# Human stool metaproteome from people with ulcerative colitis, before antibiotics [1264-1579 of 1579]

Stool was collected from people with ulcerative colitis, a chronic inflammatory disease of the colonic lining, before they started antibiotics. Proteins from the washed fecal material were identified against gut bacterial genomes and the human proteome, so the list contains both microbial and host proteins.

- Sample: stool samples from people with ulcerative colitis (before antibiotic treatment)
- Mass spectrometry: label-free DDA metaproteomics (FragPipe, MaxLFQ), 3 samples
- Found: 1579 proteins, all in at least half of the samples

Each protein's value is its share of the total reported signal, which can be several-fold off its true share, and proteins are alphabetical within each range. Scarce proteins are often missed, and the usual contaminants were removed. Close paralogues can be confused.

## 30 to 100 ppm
gene or accession,protein name
CLIC1,Chloride intracellular channel protein 1
CRISP3,Cysteine-rich secretory protein 3
ENPP3,Ectonucleotide pyrophosphatase/phosphodiesterase family member 3
GHITM,Growth hormone-inducible transmembrane protein
GNA11,Guanine nucleotide-binding protein subunit alpha-11
H2BC12,Histone H2B type 1-K
HLA-DMA,"HLA class II histocompatibility antigen, DM alpha chain"
ITGA2,Integrin alpha-2
ITGA6,Integrin alpha-6
KRT8,"Keratin, type II cytoskeletal 8"
MGYG000000057_02923,Lysine-sensitive aspartokinase 3
MGYG000000867_00863,Glutamate--tRNA ligase
MGYG000001186_00585,Chaperone protein DnaK
MGYG000002693_02511,cytosol aminopeptidase
MGYG000003608_00291,Hydroxypyruvate reductase
MGYG000004896_03216,hypothetical protein
MGYG000005228_00724,Chaperone protein HtpG
MGYG000005233_02248,Periplasmic oligopeptide-binding protein
MGYG000006012_01377,Acetate kinase
MGYG000006143_02233,Glycine/sarcosine/betaine reductase complex component C subunit beta
MGYG000006261_00960,Shikimate dehydrogenase (NADP(+))
MGYG000007509_00827,Outer membrane protein SusE
MGYG000007511_03599,Protease 4
MGYG000007859_00509,hypothetical protein
MGYG000008708_01135,hypothetical protein
MGYG000009042_03676,Aminomethyltransferase
MGYG000010737_01184,hypothetical protein
MGYG000010921_01799,Diflavin flavoprotein A 1
MGYG000011648_00496,DNA-directed RNA polymerase subunit alpha
MGYG000011986_02616,hypothetical protein
MGYG000012039_00397,Putative oxidoreductase YgfK
MGYG000012417_01181,Reverse rubrerythrin-1
MGYG000014115_00179,Elongation factor G
MGYG000014236_01081,hypothetical protein
MGYG000015068_00218,Methylmalonyl-CoA mutase large subunit
MGYG000015558_02010,Fructosamine deglycase FrlB
MGYG000015872_00585,N-acetylglucosamine-6-phosphate deacetylase
MGYG000018670_03769,Adenylosuccinate synthetase
MGYG000019947_03513,Putative KHG/KDPG aldolase
MGYG000020704_00624,DNA gyrase subunit A
MGYG000022787_02470,UDP-N-acetylmuramoylalanine--D-glutamate ligase
MGYG000023617_02333,Beta-galactosidase
MGYG000023755_00635,Thiol-disulfide oxidoreductase ResA
MGYG000025987_00666,Glutathione-binding protein GsiB
MGYG000026732_01299,DNA gyrase subunit A
MGYG000029525_00820,"Pyruvate, phosphate dikinase"
MGYG000030313_00665,Inositol 2-dehydrogenase/D-chiro-inositol 3-dehydrogenase
MGYG000036461_00712,LL-diaminopimelate aminotransferase
MGYG000036489_00384,Urease subunit beta
MGYG000036955_01631,60 kDa chaperonin
MGYG000037059_01290,hypothetical protein
MGYG000040374_00322,hypothetical protein
MGYG000043269_01910,hypothetical protein
MGYG000044124_01361,L-methionine gamma-lyase
MGYG000045532_00094,Deoxyribose-phosphate aldolase 1
MGYG000045532_01844,cytosol aminopeptidase
MGYG000045915_02164,hypothetical protein
MGYG000050651_02191,hypothetical protein
MGYG000051153_01518,Heme-binding protein A
MGYG000051519_00357,hypothetical protein
MGYG000053706_00866,Lysine--tRNA ligase
MGYG000057584_01029,Succinyl-CoA:coenzyme A transferase
MGYG000058026_01615,Propanediol dehydratase medium subunit
MGYG000059073_00864,Caffeyl-CoA reductase-Etf complex subunit CarE
MGYG000059830_00798,50S ribosomal protein L14
MGYG000062529_00221,Elongation factor G
MGYG000064213_00562,Adenylosuccinate synthetase
MGYG000066884_00474,Acetylene hydratase
MGYG000081284_00595,putative protein
MGYG000083901_00295,Serine hydroxymethyltransferase
MGYG000084400_00298,hypothetical protein
MGYG000086308_00898,Acryloyl-CoA reductase electron transfer subunit beta
MGYG000089577_03312,Na(+)-translocating NADH-quinone reductase subunit A
MGYG000093915_01450,Tricorn protease
MGYG000094140_00657,"Pyruvate, phosphate dikinase"
MGYG000096536_01379,putative M18 family aminopeptidase 1
MGYG000097392_00292,DNA protection during starvation protein
MGYG000098045_03136,60 kDa chaperonin
MGYG000099496_01501,Putative thiazole biosynthetic enzyme
MGYG000099942_00179,hypothetical protein
MGYG000101766_00377,2-oxoglutarate oxidoreductase subunit KorB
MGYG000110202_00766,Beta-galactosidase
MGYG000113797_01602,Threonine--tRNA ligase
MGYG000117002_00671,Cysteine desulfurase IscS
MGYG000123462_01237,hypothetical protein
MGYG000124071_03434,L-fucose isomerase
MGYG000125367_03328,hypothetical protein
MGYG000128077_00275,Glycogen phosphorylase
MGYG000130017_00193,"D-tagatose-1,6-bisphosphate aldolase subunit KbaY"
MGYG000132128_00234,SusD-like protein
MGYG000135370_01025,Outer membrane protein 40
MGYG000138194_00740,Chaperone protein DnaK
MGYG000139304_00211,Acetylornithine aminotransferase
MGYG000139882_00753,Inosine-5'-monophosphate dehydrogenase
MGYG000140170_01457,Lactaldehyde reductase
MGYG000147631_00594,50S ribosomal protein L22
MGYG000151648_02359,Maltodextrin phosphorylase
MGYG000151891_01752,hypothetical protein
MGYG000153967_00404,Enolase
MGYG000158394_01053,hypothetical protein
MGYG000160421_02926,Propionyl-CoA:succinate CoA transferase
MGYG000161691_02317,D-galactose-binding periplasmic protein
MGYG000162260_00497,hypothetical protein
MGYG000165873_00803,"(R)-2-hydroxyglutaryl-CoA dehydratase, subunit alpha"
MGYG000167720_00543,hypothetical protein
MGYG000171632_00577,Glutamine--tRNA ligase
MGYG000176736_01145,Meso-diaminopimelate D-dehydrogenase
MGYG000177556_01184,hypothetical protein
MGYG000177596_00592,hypothetical protein
MGYG000178208_00970,Ferredoxin--NADP reductase
MGYG000178370_01053,Threonine--tRNA ligase 2
MGYG000178469_00455,Uronate isomerase
MGYG000178869_00571,UDP-glucose 4-epimerase
MGYG000179858_01114,Cytosol non-specific dipeptidase
MGYG000181017_01449,Polyribonucleotide nucleotidyltransferase
MGYG000183836_01220,Intracellular exo-alpha-L-arabinofuranosidase 2
MGYG000186893_00219,Propionyl-CoA carboxylase beta chain
MGYG000188608_00745,Methionine--tRNA ligase
MGYG000190386_01111,Cytidylate kinase
MGYG000194083_01990,Methionine--tRNA ligase
MGYG000195670_01674,hypothetical protein
MGYG000198697_00562,Elongation factor G
MGYG000200083_02177,hypothetical protein
MGYG000201904_00325,Glucose-6-phosphate isomerase
MGYG000203404_02063,Polyribonucleotide nucleotidyltransferase
MGYG000206962_01109,Glycine dehydrogenase (decarboxylating)
MGYG000218269_00645,HPr kinase/phosphorylase
MGYG000218372_00688,Short-chain-enoyl-CoA hydratase
MGYG000218438_02940,Phosphate acetyltransferase
MGYG000220789_01532,hypothetical protein
MGYG000224172_00452,Inorganic pyrophosphatase
MGYG000224303_01076,Acetyl-CoA acetyltransferase
MGYG000226009_00923,Aspartate--tRNA ligase
MGYG000226864_00123,L-lactate dehydrogenase
MGYG000230458_00233,Formate acetyltransferase
MGYG000230926_02545,hypothetical protein
MGYG000232263_00608,Aspartate--tRNA(Asp) ligase
MGYG000240221_01724,Putative aminotransferase/MSMEI_6121
MGYG000242329_00480,4-hydroxy-tetrahydrodipicolinate synthase
MGYG000249162_03097,Aspartate--tRNA ligase
MGYG000252076_00793,Valine--tRNA ligase
MGYG000252288_00757,"Protein LacX, plasmid"
MGYG000258804_00716,hypothetical protein
MGYG000261060_00371,Adenylosuccinate synthetase
MGYG000261264_03199,Intracellular exo-alpha-L-arabinofuranosidase 2
MGYG000266236_00854,N-acetyl-lysine deacetylase
MGYG000271445_01654,Mannose-6-phosphate isomerase ManA
MGYG000272188_01489,Bifunctional purine biosynthesis protein PurH
MGYG000275375_00852,hypothetical protein
MGYG000279666_00451,Elongation factor Tu
MGYG000282417_00540,Elongation factor Tu
MGYG000288658_02402,Formate-dependent phosphoribosylglycinamide formyltransferase
MGYG000289253_00305,Polyribonucleotide nucleotidyltransferase
MYH7,Myosin-7
MYO1A,Unconventional myosin-Ia
NAALADL1,Aminopeptidase NAALADL1
NUDT16,U8 snoRNA-decapping enzyme
PDCD6IP,Programmed cell death 6-interacting protein
PRSS8,Prostasin
SELENBP1,Methanethiol oxidase
TST,Thiosulfate sulfurtransferase

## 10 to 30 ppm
gene or accession,description
ACP3,Prostatic acid phosphatase
AGR2,Anterior gradient protein 2 homolog
ARSB,Arylsulfatase B
CDCP1,CUB domain-containing protein 1
CDH1,Cadherin-1
CTNND1,Catenin delta-1
DPP7,Dipeptidyl peptidase 2
DUOX2,Dual oxidase 2
EZR,Ezrin
FLNB,Filamin-B
ITGB4,Integrin beta-4
JUP,Junction plakoglobin
KLHL41,Kelch-like protein 41
MGYG000000002_02461,hypothetical protein
MGYG000000156_01157,Pyruvate kinase
MGYG000003809_00107,hypothetical protein
MGYG000004555_00234,Aldehyde-alcohol dehydrogenase
MGYG000005318_00488,UDP-glucose 4-epimerase
MGYG000005581_00776,Branched-chain-amino-acid aminotransferase
MGYG000005751_02152,L-ribulose-5-phosphate 4-epimerase UlaF
MGYG000005976_00958,O-acetylserine sulfhydrylase
MGYG000006426_00716,Bacterial non-heme ferritin
MGYG000007054_00927,Nucleoside diphosphate kinase
MGYG000007202_03917,Purine nucleoside phosphorylase 1
MGYG000007281_00893,Methionine--tRNA ligase
MGYG000007495_00567,L-cystine-binding protein TcyA
MGYG000008498_02067,Ornithine carbamoyltransferase
MGYG000008536_00385,"Glucan 1,4-alpha-glucosidase SusB"
MGYG000009357_00460,Lysine--tRNA ligase
MGYG000009469_00028,hypothetical protein
MGYG000009677_02353,Multiple sugar-binding protein
MGYG000012197_00458,hypothetical protein
MGYG000012645_00892,Cellobiose phosphorylase
MGYG000012961_01228,TonB-dependent receptor SusC
MGYG000013396_00446,Galactokinase
MGYG000015133_00218,Chaperone protein DnaK
MGYG000016982_02463,hypothetical protein
MGYG000017243_02185,Ketol-acid reductoisomerase (NAD(+))
MGYG000018487_02164,Thioredoxin reductase
MGYG000019255_00322,Phosphoenolpyruvate carboxykinase (ATP)
MGYG000020671_01865,Na(+)-translocating NADH-quinone reductase subunit F
MGYG000020774_00206,Enolase
MGYG000022989_02065,hypothetical protein
MGYG000023510_01763,Beta-galactosidase
MGYG000029776_01483,Glucose-6-phosphate isomerase
MGYG000030476_02461,TonB-dependent receptor SusC
MGYG000030724_00156,Aminopeptidase E
MGYG000031374_03463,Sulfate adenylyltransferase subunit 2
MGYG000031407_01132,D-proline reductase subunit gamma
MGYG000031944_00430,"(R)-2-hydroxyglutaryl-CoA dehydratase, subunit beta"
MGYG000035402_00071,hypothetical protein
MGYG000042604_00818,Enolase
MGYG000043840_00327,Glutamate formimidoyltransferase
MGYG000044020_00689,Caffeate CoA-transferase
MGYG000045136_00971,Putative aminotransferase/MSMEI_6121
MGYG000052223_01913,hypothetical protein
MGYG000061691_01232,hypothetical protein
MGYG000062332_02779,Argininosuccinate lyase
MGYG000062997_00254,N-acetyl-gamma-glutamyl-phosphate reductase
MGYG000063122_00474,Anaerobic nitric oxide reductase flavorubredoxin
MGYG000064921_01011,DNA gyrase subunit A
MGYG000066517_00453,Aspartate-semialdehyde dehydrogenase 2
MGYG000068262_01678,"1,4-alpha-glucan branching enzyme GlgB"
MGYG000069877_00767,Phosphoserine aminotransferase
MGYG000074400_02467,hypothetical protein
MGYG000083142_01604,Uronate isomerase
MGYG000092043_00647,Caffeyl-CoA reductase-Etf complex subunit CarD
MGYG000094944_01462,Xylulose kinase
MGYG000099657_01380,Meso-diaminopimelate D-dehydrogenase
MGYG000103525_00100,Polyphosphate kinase
MGYG000104017_00712,Serine hydroxymethyltransferase
MGYG000105837_00178,"1,4-alpha-glucan branching enzyme GlgB"
MGYG000109807_03187,Alpha-xylosidase BoGH31A
MGYG000110492_02390,Evolved beta-galactosidase subunit alpha
MGYG000111685_01967,Long-chain-fatty-acid--CoA ligase FadD15
MGYG000115060_01262,Chaperone protein DnaK
MGYG000118967_02926,Elongation factor G
MGYG000119054_00693,Maltose/maltodextrin-binding protein
MGYG000122184_00936,hypothetical protein
MGYG000122706_01435,ATP-dependent RecD-like DNA helicase
MGYG000123327_01749,Formate--tetrahydrofolate ligase
MGYG000127019_00946,60 kDa chaperonin
MGYG000140919_00745,Urocanate reductase
MGYG000141133_00897,Phosphoribosylformylglycinamidine synthase
MGYG000142082_01167,Endo-alpha-N-acetylgalactosaminidase
MGYG000143334_02121,hypothetical protein
MGYG000144988_00172,Rhamnulose-1-phosphate aldolase
MGYG000148463_00433,M18 family aminopeptidase 1
MGYG000149703_01469,Formate--tetrahydrofolate ligase
MGYG000152015_01216,hypothetical protein
MGYG000153154_01457,3-dehydroquinate dehydratase
MGYG000156337_00091,hypothetical protein
MGYG000156908_02963,hypothetical protein
MGYG000158555_00905,"2,3-bisphosphoglycerate-independent phosphoglycerate mutase"
MGYG000160154_00382,Putative aminotransferase/MSMEI_6121
MGYG000160648_04214,Glycosyl hydrolase family 109 protein 1
MGYG000177334_00782,N-acetyl-gamma-glutamyl-phosphate reductase
MGYG000177568_00061,Bifunctional alpha-galactosidase/sucrose kinase AgaSK
MGYG000179843_00007,Transaldolase
MGYG000181801_03261,hypothetical protein
MGYG000183260_02490,Beta-galactosidase BoGH2A
MGYG000186054_00226,hypothetical protein
MGYG000191353_00689,Ribulokinase
MGYG000197120_01854,Cyclomaltodextrinase
MGYG000198193_00061,Inosine-5'-monophosphate dehydrogenase
MGYG000199426_01027,hypothetical protein
MGYG000202798_01648,Pyruvate synthase
MGYG000202937_01874,hypothetical protein
MGYG000204551_00788,Taurine--pyruvate aminotransferase
MGYG000204572_00351,NADP-specific glutamate dehydrogenase
MGYG000206043_01348,Asparagine--tRNA ligase
MGYG000207916_00850,Metal reductase
MGYG000210032_00877,hypothetical protein
MGYG000210660_01591,Kynurenine formamidase
MGYG000211465_00745,DNA gyrase subunit A
MGYG000212504_01663,hypothetical protein
MGYG000220006_01690,hypothetical protein
MGYG000223198_01051,Elongation factor Tu
MGYG000229755_01502,N-acetyl-D-glucosamine kinase
MGYG000232197_00781,Acetyl-S-ACP:malonate ACP transferase
MGYG000235473_01073,Alpha-xylosidase
MGYG000239613_01357,Anaerobic nitric oxide reductase flavorubredoxin
MGYG000240215_02174,TonB-dependent receptor SusC
MGYG000242787_00325,hypothetical protein
MGYG000243447_00358,hypothetical protein
MGYG000244700_01732,Adenylosuccinate synthetase
MGYG000252867_01671,hypothetical protein
MGYG000253562_01524,Beta-galactosidase III
MGYG000257282_00112,hypothetical protein
MGYG000259267_00376,TonB-dependent receptor SusC
MGYG000262377_01293,hypothetical protein
MGYG000265102_00984,hypothetical protein
MGYG000265788_01602,Phosphoribosylamine--glycine ligase
MGYG000266654_00077,hypothetical protein
MGYG000268207_01697,hypothetical protein
MGYG000273137_01766,Threonine synthase
MGYG000273983_01050,Elongation factor G
MGYG000274189_01053,Fructose-6-phosphate aldolase 1
MGYG000283763_01899,Inosine-5'-monophosphate dehydrogenase
MGYG000286903_01827,hypothetical protein
MGYG000288597_01160,Glutaconyl-CoA decarboxylase subunit alpha
MUC5B,Mucin-5B
MYO1D,Unconventional myosin-Id
NAGLU,Alpha-N-acetylglucosaminidase
NHLRC3,NHL repeat-containing protein 3
NT5C2,Cytosolic purine 5'-nucleotidase
RAB11B,Ras-related protein Rab-11B
SERPINA7,Thyroxine-binding globulin
SLC25A11,Mitochondrial 2-oxoglutarate/malate carrier protein
ZZEF1,Zinc finger ZZ-type and EF-hand domain-containing protein 1

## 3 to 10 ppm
id,name
MGYG000003543_01280,Serine--tRNA ligase
MGYG000016660_01806,"Glutamate-1-semialdehyde 2,1-aminomutase"
MGYG000028272_00973,L-fucose isomerase
MGYG000059916_00201,hypothetical protein
MGYG000060461_00266,hypothetical protein